Title: PYR1, Abscisic acid receptor PYR1, Arabidopsis thaliana

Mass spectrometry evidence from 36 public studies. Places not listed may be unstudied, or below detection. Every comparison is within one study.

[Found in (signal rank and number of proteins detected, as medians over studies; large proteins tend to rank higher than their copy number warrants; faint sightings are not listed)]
root  #1500 of 5700 (6 studies, 990 to 2000)
cultured cells  #1600 of 5100 (2 studies, 1500 to 1700)
leaf epidermis (Arabidopsis thaliana with Fusarium graminearum)  #1400 of 3600 (1 study)
leaf epidermis  #1400 of 3700 (1 study)
seedling  #1900 of 4900 (13 studies, middle half 1600 to 2400)
leaf  #1700 of 3300 (4 studies, 1400 to 2600)
whole plant  #2300 of 4900 (3 studies, 1400 to 3000)
shoot  #2500 of 5200 (4 studies, 1600 to 2900)
seed  #2400 of 4600 (2 studies, 1000 to 3800)
rosette  #2500 of 3800 (3 studies, 1500 to 3500)

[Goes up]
26 h vs 6 h after imbibition — seeds of Arabidopsis thaliana Col-0 — 5.5-fold (n=3)
imbibed (48 h) vs after-ripened seeds, monosomal fraction — seeds of Arabidopsis thaliana accession Col-0 — 3.6-fold (n=3)
imbibed (48 h) vs after-ripened seeds, monosomal fraction — seeds of Arabidopsis thaliana accession Cvi-0 — 4.8-fold (n=3)
nitrogen starvation vs control with nitrogen — Arabidopsis thaliana Col-0 plants — 1.9-fold (n=4)
nitrogen starvation vs control with nitrogen, in atg5 knockout — Arabidopsis thaliana plants — 1.6-fold (n=4)
carbon starvation vs control with carbon, in atg7 knockout — Arabidopsis thaliana plants — 1.6-fold (n=4)
nitrogen starvation vs control with nitrogen, in atg7 knockout — Arabidopsis thaliana plants — 1.9-fold (n=4)
nitrogen starvation vs control with nitrogen, in atg8 nine-gene mutant — Arabidopsis thaliana plants — 1.8-fold (n=4)

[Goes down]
phosphate vs phosphate-starved — Arabidopsis thaliana suspension cell cultures — 1.6-fold (n=4)
48 h white light vs 0 h (etiolated) — whole seedlings of Arabidopsis thaliana Col-0 grown 3 days in the dark — 2-fold (n=3)
72 h white light vs 0 h (etiolated) — whole seedlings of Arabidopsis thaliana Col-0 grown 3 days in the dark — 2.2-fold (n=3)
96 h white light vs 0 h (etiolated) — whole seedlings of Arabidopsis thaliana Col-0 grown 3 days in the dark — 2.1-fold (n=3)
snap33-1 mutant vs wild type — 12-day-old Arabidopsis thaliana seedlings — 1.6-fold (n=3)